# NCU02473 – Nucleoporin Nup44 in Neurospora crassa

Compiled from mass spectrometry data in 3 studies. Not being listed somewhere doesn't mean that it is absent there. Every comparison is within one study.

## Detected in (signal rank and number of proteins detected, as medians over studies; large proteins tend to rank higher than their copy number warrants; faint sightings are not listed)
conidia; #800 of 3600 (1 study)
mycelium; #920 of 3600 (1 study)
cultured cells; #2000 of 3200 (2 studies, 1500 to 2400)